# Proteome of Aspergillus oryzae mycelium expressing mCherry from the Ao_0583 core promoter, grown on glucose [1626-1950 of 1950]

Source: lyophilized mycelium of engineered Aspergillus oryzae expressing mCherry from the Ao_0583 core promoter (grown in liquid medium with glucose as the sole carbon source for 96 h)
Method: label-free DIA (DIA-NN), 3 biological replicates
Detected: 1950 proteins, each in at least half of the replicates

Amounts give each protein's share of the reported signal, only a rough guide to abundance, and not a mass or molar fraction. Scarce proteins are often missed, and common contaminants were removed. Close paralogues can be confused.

| gene | protein | abundance (ppm) | found in |
| --- | --- | --- | --- |
| AO090120000095 | MADS-box domain-containing protein | 22 | 3/3 |
| xdhA | D-xylulose reductase A | 22 | 3/3 |
| AO090010000778 | A_deaminase domain-containing protein | 22 | 3/3 |
| AO090012000129 | D-lactate dehydratase | 22 | 2/3 |
| AO090003000921 | Ribosomal_S7 domain-containing protein | 22 | 3/3 |
| AO090012000556 | DNA, SC012 | 22 | 3/3 |
| aclU | O-methyltransferase aclU | 22 | 3/3 |
| AO090023000072 | Cytochrome P450 monooxygenase otaC | 22 | 2/3 |
| AO090120000478 | Large ribosomal subunit protein mL67 | 22 | 3/3 |
| AO090011000652 | Arf-GAP domain-containing protein | 22 | 3/3 |
| cia1 | Probable cytosolic iron-sulfur protein assembly protein 1 | 22 | 3/3 |
| AO090003000364 | W2 domain-containing protein | 22 | 3/3 |
| AO090012000597 | CULLIN_2 domain-containing protein | 22 | 3/3 |
| AO090026000333 | RPOLD domain-containing protein | 22 | 3/3 |
| AO090102000539 | DNA, SC102 | 22 | 3/3 |
| AO090011000165 | DNA, SC011 | 22 | 3/3 |
| AO090701000265 | Arf-GAP domain-containing protein | 21 | 3/3 |
| AO090103000485 | DNA, SC103 | 21 | 2/3 |
| AO090010000534 | Carboxypeptidase | 21 | 3/3 |
| AO090001000439 | Non-specific serine/threonine protein kinase | 21 | 3/3 |
| AO090103000408 | Kinesin-like protein | 21 | 3/3 |
| AO090005001412 | eIF2B_5 domain-containing protein | 21 | 3/3 |
| AO090701000023 | DNA, SC111 | 21 | 3/3 |
| AO090005000720 | DNA, SC005 | 21 | 3/3 |
| AO090003001031 | DNA, SC003 | 21 | 3/3 |
| AO090026000289 | GYF domain-containing protein | 21 | 2/3 |
| AO090001000744 | Ubiquitin-like modifier-activating enzyme ATG7 | 21 | 3/3 |
| AO090120000235 | Protein kinase domain-containing protein | 21 | 3/3 |
| AO090120000078 | ANK_REP_REGION domain-containing protein | 20 | 3/3 |
| AO090120000291 | RIO domain-containing protein | 20 | 3/3 |
| AO090001000449 | Neutral ceramidase | 20 | 3/3 |
| AO090023000897 | UBIQUITIN_CONJUGAT_2 domain-containing protein | 20 | 3/3 |
| AO090003000380 | Catalase domain-containing protein | 20 | 3/3 |
| AO090003001117 | DNA, SC003 | 20 | 3/3 |
| AO090020000131 | ABC1 domain-containing protein | 20 | 3/3 |
| AO090023000044 | DNA, SC023 | 20 | 3/3 |
| AO090011000667 | DNA, SC011 | 20 | 3/3 |
| AO090103000147 | DNA, SC103 | 20 | 3/3 |
| AO090020000105 | Dolichyl-phosphate-mannose--protein mannosyltransferase | 20 | 3/3 |
| pepA | Aspergillopepsin-1 | 20 | 2/3 |
| AO090003000175 | DNA, SC003 | 19 | 2/3 |
| AO090005000509 | DNA, SC005 | 19 | 3/3 |
| pbn1 | Protein pbn1 | 19 | 3/3 |
| AO090003000879 | Urease | 19 | 3/3 |
| AO090120000399 | DNA, SC113 | 19 | 3/3 |
| AO090038000126 | Methyltransf_11 domain-containing protein | 19 | 3/3 |
| AO090003000997 | TPR_REGION domain-containing protein | 19 | 3/3 |
| AO090003001152 | Rab-GAP TBC domain-containing protein | 19 | 3/3 |
| AO090120000271 | DNA, SC113 | 19 | 3/3 |
| AO090003000183 | DNA, SC003 | 19 | 3/3 |
| AO090023000901 | DNA, SC023 | 19 | 3/3 |
| AO090020000500 | DNA, SC020 | 19 | 3/3 |
| AO090003000147 | SH3 domain-containing protein | 19 | 3/3 |
| AO090102000297 | Thioredoxin domain-containing protein | 19 | 3/3 |
| AO090011000360 | DNA, SC011 | 19 | 3/3 |
| AO090001000357 | dynamin GTPase | 18 | 3/3 |
| AO090001000551 | Fungal_trans domain-containing protein | 18 | 3/3 |
| AO090009000579 | FAD-binding PCMH-type domain-containing protein | 18 | 3/3 |
| AO090012000266 | Radical_SAM domain-containing protein | 18 | 3/3 |
| AO090012000489 | Mannosyltransferase | 18 | 2/3 |
| AO090012000942 | AB hydrolase-1 domain-containing protein | 18 | 3/3 |
| AO090003001025 | non-specific serine/threonine protein kinase | 18 | 3/3 |
| AO090023000502 | DNA, SC023 | 18 | 3/3 |
| AO090012000764 | Glutamate--cysteine ligase | 18 | 3/3 |
| AO090023000134 | DUF2428 domain-containing protein | 18 | 3/3 |
| AO090023000238 | DNA, SC023 | 18 | 3/3 |
| AO090005001035 | DNA, SC005 | 18 | 2/3 |
| AO090038000309 | DNA, SC038 | 18 | 2/3 |
| ccr4 | CCR4-Not complex 3'-5'-exoribonuclease subunit Ccr4 | 18 | 3/3 |
| AO090001000264 | PKS_ER domain-containing protein | 17 | 3/3 |
| AO090026000752 | Pyridox_oxase_2 domain-containing protein | 17 | 3/3 |
| AO090003001195 | Very-long-chain (3R)-3-hydroxyacyl-CoA dehydratase | 17 | 3/3 |
| AO090011000655 | DNA, SC011 | 17 | 3/3 |
| AO090120000228 | histidine kinase | 17 | 3/3 |
| AO090003000085 | DNA, SC003 | 17 | 3/3 |
| AO090701000742 | DNA, SC111 | 17 | 3/3 |
| AO090102000585 | WW domain-containing protein | 17 | 3/3 |
| AO090701000765 | DNA, SC111 | 17 | 2/3 |
| AO090005001121 | CDP-diacylglycerol--inositol 3-phosphatidyltransferase | 17 | 3/3 |
| AO090003000158 | RFX-type winged-helix domain-containing protein | 17 | 3/3 |
| AO090003000770 | Glycos_transf_1 domain-containing protein | 17 | 3/3 |
| AO090023000071 | DNA, SC023 | 17 | 3/3 |
| AO090012000223 | HORMA domain-containing protein | 17 | 3/3 |
| AO090023000240 | E3 ubiquitin-protein ligase PEP5 | 17 | 3/3 |
| AO090120000140 | DNA, SC113 | 17 | 3/3 |
| AO090011000848 | Peptidyl-prolyl cis-trans isomerase | 17 | 3/3 |
| AO090001000366 | Protein kinase domain-containing protein | 16 | 3/3 |
| alp1 | Alkaline protease 1 | 16 | 2/3 |
| AO090011000807 | DHFR domain-containing protein | 16 | 3/3 |
| AO090701000757 | YjeF N-terminal domain-containing protein | 16 | 2/3 |
| AO090166000076 | Acetolactate synthase | 16 | 2/3 |
| mrh4 | ATP-dependent RNA helicase mrh4, mitochondrial | 16 | 3/3 |
| AO090026000840 | 1-phosphatidylinositol 4-kinase | 16 | 2/3 |
| AO090005000078 | DNA, SC005 | 16 | 2/3 |
| AO090120000088 | Phospholipid-transporting ATPase | 16 | 3/3 |
| areA | Nitrogen regulatory protein areA | 16 | 3/3 |
| AO090102000156 | DNA, SC102 | 16 | 3/3 |
| AO090103000026 | Carboxypeptidase | 16 | 3/3 |
| AO090672000002 | DNA, 47Q_0172 | 16 | 3/3 |
| AO090120000341 | Fe2OG dioxygenase domain-containing protein | 16 | 3/3 |
| AO090020000590 | NMO domain-containing protein | 15 | 3/3 |
| AO090023000797 | Sm domain-containing protein | 15 | 3/3 |
| AO090026000471 | DnaJ homolog 1, mitochondrial | 15 | 3/3 |
| AO090701000650 | DNA, SC111 | 15 | 3/3 |
| AO090005000878 | Brix domain-containing protein | 15 | 3/3 |
| CYP505A3 | Bifunctional cytochrome P450/NADPH--P450 reductase | 15 | 3/3 |
| AO090026000228 | RPOLD domain-containing protein | 15 | 3/3 |
| AO090003000481 | LNS2 domain-containing protein | 15 | 3/3 |
| AO090102000371 | Serine/threonine-protein phosphatase 2A 56 kDa regulatory subunit | 15 | 3/3 |
| AO090701000100 | ABC1 domain-containing protein | 15 | 3/3 |
| AO090005001532 | WD_REPEATS_REGION domain-containing protein | 15 | 3/3 |
| AO090003001244 | DNA, SC003 | 15 | 3/3 |
| AO090012000914 | WD_REPEATS_REGION domain-containing protein | 15 | 3/3 |
| AO090020000085 | DNA, SC020 | 15 | 3/3 |
| AO090038000349 | WD_REPEATS_REGION domain-containing protein | 14 | 3/3 |
| FEN1 | Flap endonuclease 1 | 14 | 3/3 |
| AO090026000552 | DNA, SC026 | 14 | 2/3 |
| nte1 | Lysophospholipase nte1 | 14 | 2/3 |
| AO090012000475 | TP_methylase domain-containing protein | 14 | 3/3 |
| AO090005000620 | DNA, SC005 | 14 | 3/3 |
| AO090001000653 | NUC153 domain-containing protein | 14 | 3/3 |
| AO090113000104 | DNA, SC113 | 14 | 3/3 |
| AO090102000079 | DNA, SC102 | 14 | 2/3 |
| AO090023000945 | DNA, SC023 | 14 | 3/3 |
| AO090003000741 | DNA, SC003 | 14 | 3/3 |
| AO090001000752 | Ubiquitin carboxyl-terminal hydrolase | 14 | 3/3 |
| AO090120000342 | XPGN domain-containing protein | 14 | 3/3 |
| AO090011000362 | DNA, SC011 | 14 | 2/3 |
| AO090023000726 | AA_TRNA_LIGASE_II domain-containing protein | 14 | 2/3 |
| AO090009000648 | ThiF domain-containing protein | 14 | 3/3 |
| AO090005000589 | HDAC_interact domain-containing protein | 14 | 3/3 |
| AO090206000061 | AP-2 complex subunit alpha | 14 | 3/3 |
| PSD1 | Phosphatidylserine decarboxylase proenzyme 1, mitochondrial | 14 | 3/3 |
| AO090120000304 | DNA, SC113 | 14 | 3/3 |
| kapC | Putative transcription factor kapC | 13 | 3/3 |
| AO090020000350 | DNA, SC020 | 13 | 3/3 |
| AO090003000160 | Zn(2)-C6 fungal-type domain-containing protein | 13 | 3/3 |
| AO090102000352 | DNA, SC102 | 13 | 3/3 |
| AO090701000748 | Nudix hydrolase domain-containing protein | 13 | 3/3 |
| AO090003000398 | DNA, SC003 | 13 | 3/3 |
| AO090005000159 | DNA, SC005 | 13 | 3/3 |
| AO090003000697 | Arginase | 13 | 2/3 |
| AO090023000164 | PX domain-containing protein | 13 | 3/3 |
| AO090009000419 | Importin N-terminal domain-containing protein | 13 | 3/3 |
| AO090003001085 | DNA, SC003 | 13 | 3/3 |
| AO090009000677 | DNA, SC009 | 13 | 3/3 |
| AO090138000188 | Protein kinase domain-containing protein | 13 | 3/3 |
| AO090012000584 | Helicase ATP-binding domain-containing protein | 13 | 3/3 |
| AO090206000003 | DNA, SC206 | 13 | 3/3 |
| AO090023000193 | DNA, SC023 | 13 | 3/3 |
| AO090120000194 | DNA, SC113 | 13 | 3/3 |
| NAT10 | RNA cytidine acetyltransferase | 13 | 3/3 |
| AO090005000231 | DNA, SC005 | 13 | 2/3 |
| AO090103000062 | DNA, SC103 | 13 | 2/3 |
| AO090005000807 | DNA, SC005 | 12 | 3/3 |
| AO090120000485 | DNA, SC113 | 12 | 3/3 |
| AO090038000325 | Nuclear pore complex protein | 12 | 3/3 |
| AO090673000003 | TPR_REGION domain-containing protein | 12 | 2/3 |
| AO090012000154 | DNA, SC012 | 12 | 3/3 |
| AO090001000462 | Vacuolar protein sorting-associated protein 74 | 12 | 3/3 |
| AO090701000233 | DNA, SC111 | 12 | 2/3 |
| AO090005000443 | CNH domain-containing protein | 12 | 2/3 |
| AO090003000574 | 4a-hydroxytetrahydrobiopterin dehydratase | 12 | 3/3 |
| AO090010000617 | DNA, SC010 | 12 | 3/3 |
| AO090009000426 | Chromosome disjunction protein 3 | 12 | 3/3 |
| AO090009000349 | TATA-binding protein-associated factor mot1 | 12 | 3/3 |
| AO090120000302 | WD_REPEATS_REGION domain-containing protein | 12 | 2/3 |
| AO090120000298 | Dynein heavy chain, cytoplasmic | 12 | 3/3 |
| atp23 | Mitochondrial inner membrane protease atp23 | 12 | 2/3 |
| AO090001000561 | Nicotinamide-nucleotide adenylyltransferase | 12 | 3/3 |
| AO090001000152 | TauD domain-containing protein | 12 | 3/3 |
| AO090003000675 | DNA, SC003 | 12 | 3/3 |
| AO090003001019 | Nudix hydrolase domain-containing protein | 12 | 3/3 |
| AO090026000487 | DNA, SC026 | 11 | 3/3 |
| AO090701000577 | DNA, SC111 | 11 | 3/3 |
| AO090011000341 | Protein kinase domain-containing protein | 11 | 3/3 |
| AO090003000437 | TPR_MLP1_2 domain-containing protein | 11 | 3/3 |
| AO090020000066 | DNA, SC020 | 11 | 3/3 |
| AO090701000588 | UBIQUITIN_CONJUGAT_2 domain-containing protein | 11 | 3/3 |
| rna14 | mRNA 3'-end-processing protein rna14 | 11 | 3/3 |
| AO090001000669 | DNA, SC001 | 11 | 3/3 |
| AO090012000961 | DNA, SC012 | 11 | 2/3 |
| AO090009000471 | DNA, SC009 | 11 | 3/3 |
| AO090010000659 | FAA_hydrolase domain-containing protein | 11 | 2/3 |
| AO090020000304 | RRM domain-containing protein | 11 | 3/3 |
| AO090005000082 | DNA, SC005 | 11 | 2/3 |
| AO090009000702 | Aspartokinase | 11 | 3/3 |
| AO090012000806 | DNA, SC012 | 11 | 3/3 |
| AO090010000153 | N-acetyltransferase domain-containing protein | 11 | 2/3 |
| AO090102000391 | DNA, SC102 | 11 | 2/3 |
| AO090005000858 | AB hydrolase-1 domain-containing protein | 11 | 3/3 |
| AO090012000950 | S4 RNA-binding domain-containing protein | 11 | 3/3 |
| AO090038000367 | DNA, SC038 | 10 | 2/3 |
| AO090012000873 | tRNA ligase | 10 | 3/3 |
| AO090011000947 | PC4 domain-containing protein | 10 | 3/3 |
| AO090120000460 | Kinesin motor domain-containing protein | 10 | 3/3 |
| AO090005000091 | Large ribosomal subunit protein mL50 | 10 | 2/3 |
| AO090001000663 | DNA, SC001 | 10 | 3/3 |
| AO090103000264 | DNA, SC103 | 10 | 2/3 |
| AO090005000072 | DNA, SC005 | 10 | 3/3 |
| AO090023000870 | DNA, SC023 | 9.9 | 2/3 |
| AO090010000654 | 1,3-beta-glucanosyltransferase | 9.9 | 2/3 |
| AO090012000261 | Transcription initiation factor IIA subunit 2 | 9.9 | 3/3 |
| AO090003001231 | Hsp90 chaperone protein kinase-targeting subunit | 9.9 | 3/3 |
| AO090038000313 | DNA, SC038 | 9.8 | 2/3 |
| AO090009000595 | CP-type G domain-containing protein | 9.8 | 3/3 |
| AO090011000619 | NAD(P)-bd_dom domain-containing protein | 9.8 | 3/3 |
| AO090020000034 | Phospholipase | 9.7 | 3/3 |
| AO090701000753 | DNA, SC111 | 9.7 | 3/3 |
| AO090005001295 | AMMECR1 domain-containing protein | 9.6 | 3/3 |
| AO090020000133 | DNA, SC020 | 9.6 | 3/3 |
| AO090005001540 | ENTH domain-containing protein | 9.6 | 3/3 |
| AO090003000532 | DNA, SC003 | 9.5 | 3/3 |
| AO090023000772 | cobW domain-containing protein | 9.2 | 3/3 |
| AO090023000998 | DNA, SC023 | 9.2 | 2/3 |
| AO090120000136 | DNA, SC113 | 9.2 | 3/3 |
| AO090020000019 | cystathionine gamma-synthase | 9.1 | 3/3 |
| AO090120000113 | DNA, SC113 | 9.1 | 3/3 |
| AO090001000670 | Ubiquitin carboxyl-terminal hydrolase | 9 | 2/3 |
| AO090005001321 | Glyoxalase-like_dom domain-containing protein | 8.9 | 3/3 |
| AO090020000542 | DNA, SC020 | 8.8 | 2/3 |
| AO090102000368 | Ribokinase | 8.8 | 3/3 |
| AO090103000338 | Purple acid phosphatase | 8.8 | 2/3 |
| AO090003000840 | DNA, SC003 | 8.8 | 3/3 |
| AO090011000905 | HTH APSES-type domain-containing protein | 8.8 | 3/3 |
| AO090005000706 | AA_TRNA_LIGASE_II domain-containing protein | 8.8 | 3/3 |
| AO090038000624 | DNA, SC038 | 8.7 | 3/3 |
| AO090701000067 | DNA, SC111 | 8.7 | 3/3 |
| AO090701000813 | DNA, SC111 | 8.7 | 3/3 |
| AO090005000624 | 2-hydroxyacyl-CoA lyase | 8.6 | 3/3 |
| AO090120000312 | TPR_REGION domain-containing protein | 8.6 | 2/3 |
| AO090701000601 | DNA, SC111 | 8.5 | 3/3 |
| AO090010000018 | DNA, SC010 | 8.5 | 2/3 |
| AO090206000019 | DNA, SC206 | 8.4 | 3/3 |
| AO090026000327 | DNA, SC026 | 8.3 | 3/3 |
| AO090001000255 | PKS_ER domain-containing protein | 8.3 | 2/3 |
| chsY | Chitin synthase Y | 8.1 | 2/3 |
| AO090003000960 | AB hydrolase-1 domain-containing protein | 8.1 | 2/3 |
| cft1 | Protein cft1 | 8.1 | 2/3 |
| AO090103000051 | cystathionine gamma-lyase | 8.1 | 3/3 |
| AO090102000633 | AMP-binding domain-containing protein | 8.1 | 2/3 |
| AO090012000427 | VWFA domain-containing protein | 8 | 3/3 |
| AO090206000030 | Cytochrome c heme lyase | 8 | 3/3 |
| AO090701000132 | DNA, SC111 | 8 | 3/3 |
| AO090701000081 | DNA, SC111 | 8 | 3/3 |
| AO090020000331 | Putative_PNPOx domain-containing protein | 7.9 | 2/3 |
| AO090003001500 | Aamy domain-containing protein | 7.8 | 3/3 |
| AO090009000235 | DNA, SC009 | 7.8 | 3/3 |
| AO090120000077 | Pyr_redox_2 domain-containing protein | 7.8 | 2/3 |
| AO090026000325 | DNA, SC026 | 7.7 | 3/3 |
| AO090020000650 | FAD-binding PCMH-type domain-containing protein | 7.7 | 3/3 |
| AO090005000429 | TPR_REGION domain-containing protein | 7.6 | 3/3 |
| AO090003000168 | DNA, SC003 | 7.6 | 3/3 |
| fes1 | Hsp70 nucleotide exchange factor fes1 | 7.5 | 3/3 |
| AO090701000163 | SRP54 domain-containing protein | 7.4 | 2/3 |
| AO090023000312 | Protein kinase domain-containing protein | 7.3 | 3/3 |
| AO090001000581 | DNA, SC001 | 7.3 | 2/3 |
| AO090003000295 | Pr_beta_C domain-containing protein | 7.3 | 3/3 |
| AO090005001652 | Delta-aminolevulinic acid dehydratase | 7.2 | 2/3 |
| pgaI | Endopolygalacturonase I | 7.2 | 2/3 |
| AO090001000148 | Methyltransf_2 domain-containing protein | 7.2 | 2/3 |
| AO090011000088 | Protein kinase domain-containing protein | 7.2 | 3/3 |
| AO090011000479 | General negative regulator of transcription subunit | 7.1 | 3/3 |
| aclG | Glutathione S-transferase aclG | 7.1 | 3/3 |
| AO090011000799 | TMP-TENI domain-containing protein | 7.1 | 2/3 |
| AO090005000577 | DNA, SC005 | 7 | 3/3 |
| AO090120000352 | DNA, SC113 | 6.7 | 3/3 |
| AO090120000348 | tRNA pseudouridine(55) synthase | 6.7 | 3/3 |
| AO090012000907 | Protein kinase domain-containing protein | 6.6 | 2/3 |
| AO090001000303 | TFIIS N-terminal domain-containing protein | 6.6 | 3/3 |
| AO090020000199 | Abhydrolase_3 domain-containing protein | 6.5 | 3/3 |
| AO090002_m0450 | NADH-ubiquinone oxidoreductase chain 4 | 6.5 | 3/3 |
| AO090023000791 | Protein farnesyltransferase/geranylgeranyltransferase type-1 subunit alpha | 6.5 | 2/3 |
| AO090020000134 | t-SNARE coiled-coil homology domain-containing protein | 6.4 | 3/3 |
| AO090009000630 | 5-aminolevulinate synthase | 6.2 | 3/3 |
| AO090003001232 | ABC multidrug transporter MDR2 | 6.1 | 3/3 |
| AO090009000219 | Isocitrate lyase | 6 | 2/3 |
| AO090701000005 | CBFD_NFYB_HMF domain-containing protein | 6 | 2/3 |
| AO090005001244 | Amidase domain-containing protein | 5.9 | 3/3 |
| AO090701000831 | Carrier domain-containing protein | 5.9 | 3/3 |
| AO090120000318 | S1-like domain-containing protein | 5.7 | 3/3 |
| AO090003001009 | PLCXc domain-containing protein | 5.6 | 2/3 |
| AO090102000275 | Cnd3 domain-containing protein | 5.5 | 3/3 |
| AO090138000043 | DNA, SC138 | 5.4 | 3/3 |
| AO090023000064 | DUF2235 domain-containing protein | 5.4 | 2/3 |
| AO090009000686 | SMI1_KNR4 domain-containing protein | 5.4 | 3/3 |
| AO090003000156 | Arf-GAP domain-containing protein | 5.3 | 2/3 |
| AO090701000235 | AB hydrolase-1 domain-containing protein | 5.2 | 2/3 |
| AO090113000006 | Probable vacuolar protein sorting-associated protein 16 homolog | 5.2 | 2/3 |
| AO090003000096 | DNA-directed RNA polymerase subunit beta | 5.2 | 3/3 |
| caf17 | Iron-sulfur cluster assembly factor IBA57 homolog, mitochondrial | 5.2 | 3/3 |
| AO090003000632 | Branchpoint-bridging protein | 5 | 3/3 |
| AO090009000026 | NmrA domain-containing protein | 4.8 | 2/3 |
| aclN | Aspirochlorine biosynthesis protein N | 4.7 | 3/3 |
| AO090005000479 | Acyl-coenzyme A oxidase | 4.6 | 2/3 |
| AO090701000405 | FSH1 domain-containing protein | 4.4 | 3/3 |
| AO090026000741 | Aldedh domain-containing protein | 4.4 | 2/3 |
| AO090102000150 | 60S ribosomal export protein NMD3 | 4.3 | 3/3 |
| AO090005001105 | DNA, SC005 | 4.3 | 3/3 |
| AO090010000743 | DNA, SC010 | 4.3 | 3/3 |
| AO090026000775 | MFS domain-containing protein | 4.2 | 2/3 |
| AO090020000037 | PP28 domain-containing protein | 3.9 | 3/3 |
| AO090001000453 | Tr-type G domain-containing protein | 3.9 | 2/3 |
| AO090701000098 | AMPKBI domain-containing protein | 3.9 | 3/3 |
| AO090003000970 | DNA, SC003 | 3.8 | 2/3 |
| AO090005001095 | DNA, SC005 | 3.7 | 2/3 |
| AO090103000138 | Fatty acid hydroxylase domain-containing protein | 3.3 | 2/3 |
| AO090038000421 | DNA, SC038 | 3.3 | 2/3 |
| AO090026000436 | DNA, SC026 | 3.2 | 2/3 |
| AO090009000244 | DNA, SC009 | 3.1 | 3/3 |
| AO090003000408 | DNA, SC003 | 3 | 2/3 |
| AO090012000823 | DNA, SC012 | 2.9 | 3/3 |
| AO090701000277 | DNA, SC111 | 2.9 | 2/3 |
| AO090103000050 | protein-histidine N-methyltransferase | 2.5 | 2/3 |
| AO090003000049 | Protein kinase domain-containing protein | 2.4 | 2/3 |
| AO090023000478 | DNA, SC023 | 2.4 | 3/3 |
| AO090701000052 | DNA, SC111 | 2.3 | 2/3 |
| AO090701000230 | MPN domain-containing protein | 2.1 | 2/3 |
| AO090012000452 | Phosphatidate cytidylyltransferase, mitochondrial | 2 | 3/3 |
| AO090102000556 | Queuine tRNA-ribosyltransferase accessory subunit 2 | 1.9 | 2/3 |
| AO090003000387 | CRAL_TRIO_N domain-containing protein | 1.9 | 2/3 |
| AO090023000242 | TLC domain-containing protein | 1.8 | 3/3 |
| AO090023000516 | PAPS_reduct domain-containing protein | 1.8 | 3/3 |
| AO090003000648 | Mid2 domain-containing protein | 1.7 | 2/3 |
| AO090001000497 | E3 ubiquitin-protein ligase | 1.6 | 2/3 |